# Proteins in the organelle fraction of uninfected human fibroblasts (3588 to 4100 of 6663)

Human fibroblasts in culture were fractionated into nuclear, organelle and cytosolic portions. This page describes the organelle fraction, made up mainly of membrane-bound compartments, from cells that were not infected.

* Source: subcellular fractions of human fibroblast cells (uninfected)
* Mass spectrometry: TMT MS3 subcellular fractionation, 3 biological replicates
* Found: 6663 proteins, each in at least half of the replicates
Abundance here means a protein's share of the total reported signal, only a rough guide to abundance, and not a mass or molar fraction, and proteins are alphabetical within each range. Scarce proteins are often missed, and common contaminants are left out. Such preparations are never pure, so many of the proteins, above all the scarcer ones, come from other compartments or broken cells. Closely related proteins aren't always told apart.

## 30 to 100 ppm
gene	accession
ABCB10	Q9NRK6
ABCD1	P33897
ABRAXAS2	Q15018
ACOT13	Q9NPJ3
ACOT8	O14734
ADAM15	Q13444
AFF4	Q9UHB7
AFTPH	Q6ULP2
AGPAT4	Q9NRZ5
AGPAT5	Q9NUQ2
AK5	Q9Y6K8
AKAP8	O43823
AKR7A2	O43488
ANAPC5	Q9UJX4
ANTXR1	Q9H6X2
AP1S1	P61966
APBB2	Q92870
ARAP3	Q8WWN8
ARHGAP24	Q8N264
ARHGEF11	O15085
ARHGEF6	Q15052
ARL3	P36405
ARL6	Q9H0F7
ARL6IP1	Q15041
ARMC6	Q6NXE6
ARMC8	Q8IUR7
ARMH3	Q5T2E6
ARRB2	P32121
ASAP2	O43150
ASH2L	Q9UBL3
ATG2B	Q96BY7
ATG3	Q9NT62
ATP5F1D	P30049
ATPAF1	Q5TC12
ATR	Q13535
ATRN	O75882
AURKA	O14965
AURKB	Q96GD4
AVL9	Q8NBF6
BACH1	O14867
BAIAP2L1	Q9UHR4
BCAM	P50895
BCAS3	Q9H6U6
BCKDK	O14874
BCL2L2	Q92843
BCS1L	Q9Y276
BECN1	Q14457
BET1L	Q9NYM9
BIRC2	Q13490
BLVRA	P53004
BRCA1	P38398
BUD31	P41223
C11orf68	Q9H3H3
C19orf25	Q9UFG5
C1orf198	Q9H425
C3	P01024
C6orf89	Q6UWU4
CAMK4	Q16566
CARD19	Q96LW7
CASKIN2	Q8WXE0
CASP7	P55210
CCBE1	Q6UXH8
CCDC9	Q9Y3X0
CCNA2	P20248
CCNYL1	Q8N7R7
CCPG1	Q9ULG6
CD99L2	Q8TCZ2
CDC16	Q13042
CDC40	O60508
CDC42EP4	Q9H3Q1
CDC73	Q6P1J9
CDCA2	Q69YH5
CDK12	Q9NYV4
CDK16	Q00536
CDK17	Q00537
CDK5RAP1	Q96SZ6
CELF2	O95319
CEP43	O95684
CHAF1B	Q13112
CHD2	O14647
CHD8	Q9HCK8
CHMP4B	Q9H444
CHMP7	Q8WUX9
CIAPIN1	Q6FI81
CLEC16A	Q2KHT3
CLSTN1	O94985
CMAS	Q8NFW8
CNOT8	Q9UFF9
CNRIP1	Q96F85
COG8	Q96MW5
COL16A1	Q07092
COL8A1	P27658
COLEC12	Q5KU26
COMMD1	Q8N668
COMMD2	Q86X83
COMMD5	Q9GZQ3
COMMD6	Q7Z4G1
COPS6	Q7L5N1
COPS7A	Q9UBW8
COPZ1	P61923
COX7A2	P14406
COX7A2L	O14548
CPEB2	Q7Z5Q1
CREB3L2	Q70SY1
CSNK2A2	P19784
CST3	P01034
CTBS	Q01459
CTDP1	Q9Y5B0
CUTA	O60888
CWC22	Q9HCG8
CYB5A	P00167
CYB5B	O43169
DAP	P51397
DCAF13	Q9NV06
DCAKD	Q8WVC6
DCHS1	Q96JQ0
DDB2	Q92466
DDX52	Q9Y2R4
DDX56	Q9NY93
DENND4C	Q5VZ89
DESI2	Q9BSY9
DGCR8	Q8WYQ5
DHRS1	Q96LJ7
DHX33	Q9H6R0
DIP2C	Q9Y2E4
DKK1	O94907
DPP9	Q86TI2
DPYD	Q12882
DTD1	Q8TEA8
DYNLT1	P63172
DYRK1A	Q13627
ECD	O95905
EFCAB14	O75071
EHMT2	Q96KQ7
EI24	O14681
EIF6	P56537
ELMO1	Q92556
ELOA	Q14241
ELP3	Q9H9T3
EMC4	Q5J8M3
EMG1	Q92979
ENSA	O43768
EPHA5	P54756
EPHB4	P54760
ERCC2	P18074
ERCC3	P19447
ESF1	Q9H501
EVI5	O60447
EXOSC7	Q15024
FAM111B	Q6SJ93
FAM210A	Q96ND0
FAM234B	A2RU67
FAM83D	Q9H4H8
FANCD2	Q9BXW9
FARS2	O95363
FASTKD5	Q7L8L6
FAT4	Q6V0I7
FDX1	P10109
FERRY3	Q9NQ89
FIP1L1	Q6UN15
FOCAD	Q5VW36
FRG1	Q14331
GALC	P54803
GALK2	Q01415
GATC	O43716
GJA1	P17302
GNAO1	P09471
GNB1L	Q9BYB4
GPATCH4	Q5T3I0
GPKOW	Q92917
GRAMD1A	Q96CP6
GRK2	P25098
GRK6	P43250
GTF2B	Q00403
GTF2E2	P29084
GTF2F1	P35269
GTPBP2	Q9BX10
GXYLT1	Q4G148
HAT1	O14929
HAX1	O00165
HEG1	Q9ULI3
HMBS	P08397
HMGA1	P17096
HSDL1	Q3SXM5
HTRA2	O43464
IFT20	Q8IY31
IFT74	Q96LB3
IFT81	Q8WYA0
IGF1R	P08069
IGFBP4	P22692
IMPA1	P29218
INTS13	Q9NVM9
INTS3	Q68E01
IRAK4	Q9NWZ3
IRF2BP1	Q8IU81
IRF2BPL	Q9H1B7
ISOC1	Q96CN7
ITGBL1	O95965
ITPA	Q9BY32
IWS1	Q96ST2
JPT2	Q9H910
KATNB1	Q9BVA0
KCTD5	Q9NXV2
KDM5A	P29375
KIF22	Q14807
KIF3B	O15066
KLHDC4	Q8TBB5
KRI1	Q8N9T8
KTI12	Q96EK9
KYAT3	Q6YP21
LANCL2	Q9NS86
LARP1B	Q659C4
LCLAT1	Q6UWP7
LDAH	Q9H6V9
LMCD1	Q9NZU5
LMF2	Q9BU23
LOXL1	Q08397
LPAR1	Q92633
LPCAT3	Q6P1A2
LPGAT1	Q92604
LRP1B	Q9NZR2
LRRC41	Q15345
LSM1	O15116
LSM4	Q9Y4Z0
LYPLA2	O95372
MAGI1	Q96QZ7
MAN1A1	P33908
MARF1	Q9Y4F3
MCEE	Q96PE7
MED1	Q15648
MED14	O60244
MED23	Q9ULK4
MEPCE	Q7L2J0
METTL9	Q9H1A3
MGARP	Q8TDB4
MGRN1	O60291
MLST8	Q9BVC4
MLYCD	O95822
MOB4	Q9Y3A3
MPDZ	O75970
MPG	P29372
MPHOSPH10	O00566
MPZL1	O95297
MRM3	Q9HC36
MROH1	Q8NDA8
MRPL30	Q8TCC3
MRPL43	Q8N983
MRPL54	Q6P161
MRPS2	Q9Y399
MRPS21	P82921
MTARC2	Q969Z3
MTM1	Q13496
MUL1	Q969V5
MVK	Q03426
MYADM	Q96S97
MYEF2	Q9P2K5
NAA30	Q147X3
NAGPA	Q9UK23
NCBP3	Q53F19
NCDN	Q9UBB6
NCOA4	Q13772
NCOA5	Q9HCD5
NDEL1	Q9GZM8
NDRG3	Q9UGV2
NDUFA6	P56556
NDUFS6	O75380
NEDD4L	Q96PU5
NELFB	Q8WX92
NELFCD	Q8IXH7
NFAT5	O94916
NIT2	Q9NQR4
NME7	Q9Y5B8
NOC2L	Q9Y3T9
NOC4L	Q9BVI4
NOL6	Q9H6R4
NOL8	Q76FK4
NOP16	Q9Y3C1
NT5C2	P49902
NUBPL	Q8TB37
NUDCD3	Q8IVD9
NUDT21	O43809
NUP58	Q9BVL2
NVL	O15381
OBSL1	O75147
OCIAD2	Q56VL3
OFD1	O75665
OLFML3	Q9NRN5
OSBPL11	Q9BXB4
OSBPL1A	Q9BXW6
OSBPL2	Q9H1P3
OSTC	Q9NRP0
OTUD7B	Q6GQQ9
PAIP1	Q9H074
PAK1IP1	Q9NWT1
PANK4	Q9NVE7
PARG	Q86W56
PARN	O95453
PAXBP1	Q9Y5B6
PCDHGB4	Q9UN71
PCDHGC3	Q9UN70
PCF11	O94913
PCID2	Q5JVF3
PCYT2	Q99447
PDCL3	Q9H2J4
PDE1C	Q14123
PDE5A	O76074
PEX1	O43933
PEX11B	O96011
PHF14	O94880
PHYH	O14832
PI4KB	Q9UBF8
PIGG	Q5H8A4
PIH1D1	Q9NWS0
PIK3R1	P27986
PIK3R2	O00459
PIP4K2A	P48426
PLAT	P00750
PLCH1	Q4KWH8
PLD1	Q13393
PLEKHA2	Q9HB19
PLEKHO1	Q53GL0
PLPBP	O94903
PMM2	O15305
PNKP	Q96T60
PODXL	O00592
POLD2	P49005
POLR1B	Q9H9Y6
PPAT	Q06203
PPIL2	Q13356
PPP1R37	O75864
PPP3CA	Q08209
PPP3R1	P63098
PPP6C	O00743
PPP6R1	Q9UPN7
PPWD1	Q96BP3
PRIM1	P49642
PRMT3	O60678
PRNP	P04156
PRPF38B	Q5VTL8
PSMB2	P49721
PSMB4	P28070
PSMB8	P28062
PSMG1	O95456
PVR	P15151
PWP2	Q15269
QDPR	P09417
R3HDM1	Q15032
RAB27A	P51159
RAB4A	P20338
RABEP2	Q9H5N1
RABL6	Q3YEC7
RAD18	Q9NS91
RANBP9	Q96S59
RAP2B	P61225
RAPGEF1	Q13905
RASSF8	Q8NHQ8
RBFOX2	O43251
RBM34	P42696
RBM6	P78332
RC3H2	Q9HBD1
RELA	Q04206
RFLNB	Q8N5W9
RGS20	O76081
RHOC	P08134
RNASEH2A	O75792
RNF114	Q9Y508
RNF13	O43567
RNF25	Q96BH1
RPL26	P61254
RPL7L1	Q6DKI1
RPS6KA4	O75676
RPUSD4	Q96CM3
RRP15	Q9Y3B9
SAMHD1	Q9Y3Z3
SAR1B	Q9Y6B6
SBF2	Q86WG5
SCAF4	O95104
SCAF8	Q9UPN6
SCAPER	Q9BY12
SCO1	O75880
SDAD1	Q9NVU7
SDC2	P34741
SECISBP2	Q96T21
SEPTIN5	Q99719
SERINC3	Q13530
SETD2	Q9BYW2
SIDT2	Q8NBJ9
SKA1	Q96BD8
SLC16A7	O60669
SLC1A4	P43007
SLC25A15	Q9Y619
SLC33A1	O00400
SLC35G2	Q8TBE7
SLC39A6	Q13433
SLC44A1	Q8WWI5
SLC4A1AP	Q9BWU0
SLC5A3	P53794
SLC9A7	Q96T83
SMAD3	P84022
SMAP1	Q8IYB5
SMARCAD1	Q9H4L7
SMARCE1	Q969G3
SMC6	Q96SB8
SMPD1	P17405
SMURF1	Q9HCE7
SNAPIN	O95295
SNRNP40	Q96DI7
SNRPB2	P08579
SNX25	Q9H3E2
SNX33	Q8WV41
SORD	Q00796
SPAST	Q9UBP0
SPDL1	Q96EA4
SPG21	Q9NZD8
SPR	P35270
SPRYD4	Q8WW59
SRCAP	Q6ZRS2
SRSF7	Q16629
ST3GAL4	Q11206
STARD3	Q14849
STX2	P32856
SULF1	Q8IWU6
SURF6	O75683
SYNC	Q9H7C4
TAB1	Q15750
TAX1BP3	O14907
TBC1D20	Q96BZ9
TBCC	Q15814
TCAF2	A6NFQ2
TCF20	Q9UGU0
TCP11L1	Q9NUJ3
TES	Q9UGI8
TEX10	Q9NXF1
TEX30	Q5JUR7
TFB1M	Q8WVM0
TFIP11	Q9UBB9
TFPI2	P48307
TGFB2	P61812
THEM4	Q5T1C6
THOC3	Q96J01
THOC5	Q13769
THUMPD3	Q9BV44
TIA1	P31483
TIGAR	Q9NQ88
TIMM10B	Q9Y5J6
TIMM8A	O60220
TIMP1	P01033
TIPRL	O75663
TJAP1	Q5JTD0
TKFC	Q3LXA3
TM9SF1	O15321
TMA7	Q9Y2S6
TMEM230	Q96A57
TMEM245	Q9H330
TMEM97	Q5BJF2
TMUB2	Q71RG4
TMX4	Q9H1E5
TNFRSF10A	O00220
TNIP1	Q15025
TNPO2	O14787
TRAF6	Q9Y4K3
TRAPPC10	P48553
TRAPPC3	O43617
TRIAP1	O43715
TRIM2	Q9C040
TRIM26	Q12899
TRIM33	Q9UPN9
TRIM47	Q96LD4
TRMT1L	Q7Z2T5
TRMT2A	Q8IZ69
TRPM4	Q8TD43
TSPAN31	Q12999
TTC39C	Q8N584
TTC5	Q8N0Z6
TTI2	Q6NXR4
TTPAL	Q9BTX7
TUBGCP4	Q9UGJ1
UAP1L1	Q3KQV9
UBR2	Q8IWV8
UBTD2	Q8WUN7
UNK	Q9C0B0
UPP1	Q16831
UQCC1	Q9NVA1
UQCRH	P07919
UQCRQ	O14949
URGCP	Q8TCY9
USP48	Q86UV5
UTP15	Q8TED0
UTP18	Q9Y5J1
UTP25	Q68CQ4
VAMP5	O95183
VEGFC	P49767
VIRMA	Q69YN4
WDFY3	Q8IZQ1
WDR26	Q9H7D7
WDR33	Q9C0J8
WDR46	O15213
WDR47	O94967
WIPF2	Q8TF74
WIPI2	Q9Y4P8
WTAP	Q15007
XRCC1	P18887
YAP1	P46937
ZC3H13	Q5T200
ZC3H4	Q9UPT8
ZDHHC17	Q8IUH5
ZFYVE1	Q9HBF4
ZFYVE9	O95405
ZNF148	Q9UQR1
ZNF207	O43670
ZNF326	Q5BKZ1
ZNF644	Q9H582
ZSWIM8	A7E2V4